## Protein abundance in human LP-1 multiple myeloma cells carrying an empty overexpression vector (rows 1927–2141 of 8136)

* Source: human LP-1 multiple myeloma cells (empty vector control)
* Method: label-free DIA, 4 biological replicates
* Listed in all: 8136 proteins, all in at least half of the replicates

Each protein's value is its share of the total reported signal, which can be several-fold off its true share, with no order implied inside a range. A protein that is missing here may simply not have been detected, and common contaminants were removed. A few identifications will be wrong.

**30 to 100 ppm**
* AARSD1
* ABHD11
* ACAD9
* ACADVL
* ACP2
* ACSF3
* ACTN1
* ACYP1
* AGPS
* AKAP8L
* ALDH2
* AP5M1
* AQR
* ARID3B
* ARMC1
* ARPC1A
* ATAD1
* ATAD3B
* ATG3
* ATG9A
* ATM
* AURKA
* BACC1
* BANP
* BCKDHB
* BDH1
* BLVRB
* BUD23
* C12orf57
* CAPZA2
* CARS2
* CASP4
* CCDC47
* CCL3
* CD46
* CD6
* CDK2
* CDK5RAP3
* CEP85
* CHD7
* CHMP5
* CKAP4
* CMAS
* CMC1
* CNOT1
* CNOT9
* CNP
* COPS2
* CPSF4
* CPT1A
* CTHRC1
* CTR9
* CWC15
* CYTH1
* CZIB
* DAP
* DBT
* DDX20
* DERPC
* DNAAF5
* DNAJC2
* DNAJC3
* DST
* EFHD2
* EIF2B2
* EIF4E2
* FAM114A2
* FAM98A
* FERMT1
* FLYWCH2
* FYCO1
* GATAD2A
* GBA1
* GET4
* GLRX5
* GNPDA1
* GPS1
* GRSF1
* GSTK1
* HIBCH
* HIRIP3
* HMCES
* HSD17B7
* HSDL2
* ICAM3
* IFI30
* IGFLR1
* IRF2BP2
* KIAA1217
* KLC1
* KMT2D
* KRT8
* KTI12
* LAMTOR2
* LARP4B
* LCP2
* LIMA1
* MARCKSL1
* MBD2
* MECR
* MLEC
* MRM3
* MRPL4
* MRPL45
* MRPL50
* MRPS23
* MRPS28
* MRPS31
* MRPS7
* MTCL1
* MVB12A
* MVD
* MYO6
* NCEH1
* NCOA3
* NDRG3
* NDUFA4
* NDUFAB1
* NDUFS2
* NDUFS8
* NEDD4L
* NFYC
* NIBAN1
* NIT1
* NOL10
* NOL9
* NSA2
* NUBP1
* NUFIP2
* NUP210
* OCIAD2
* OSBP
* OXR1
* PALS2
* PCYOX1
* PDK1
* PEG10
* PEX19
* PFDN4
* PHF21A
* PLXNB2
* PNO1
* POLR1G
* POLR2L
* PPP1R8
* PPP3CA
* PSME3IP1
* PSMG1
* PTGR3
* PTPRF
* PUM1
* RAB18
* RAB35
* RANBP9
* RBM27
* RFC3
* RMDN3
* RNF114
* RNF213
* RPP30
* RRM1
* RTCA
* RTF1
* S100A4
* SAP30BP
* SCAF4
* SDC1
* SEC23IP
* SEC24A
* SEC24D
* SEC61A1
* SEC61B
* SH3GLB2
* SHPK
* SKIC8
* SLC25A22
* SMAD2
* SMARCA2
* SNRNP27
* STAT3
* STK26
* STUB1
* STX12
* TBL1XR1
* THOC2
* TIMM50
* TMA16
* TMEM263
* TMX3
* TPX2
* TRMT10C
* TSNAX
* TTI1
* TUBB3
* TUBG1
* TXLNA
* UBA5
* UBE2E2
* UBE2G2
* UBE2Q1
* UBL5
* UBXN7
* UMPS
* UQCR10
* USP9X
* VPS36
* VPS4A
* VTA1
* WDR18
* WDR70
* WDR75
* YLPM1
* YRDC
* ZC3H18
* ZNF326